**A0A3B5Y1S1 (Uncharacterized protein) in Triticum aestivum**

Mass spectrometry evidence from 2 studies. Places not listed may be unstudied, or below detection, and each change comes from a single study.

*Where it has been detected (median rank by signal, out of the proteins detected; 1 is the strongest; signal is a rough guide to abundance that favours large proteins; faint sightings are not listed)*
- sourdough (microbial community with Triticum aestivum) — #390 of 2500 (1 study)
- sourdough bread (microbial community with Triticum aestivum) — #460 of 1800 (1 study)
- wheat flour — #490 of 1900 (1 study)
- yeast bread (Triticum aestivum with Saccharomyces cerevisiae) — #470 of 1400 (1 study)
- root — #1100 of 6100 (1 study)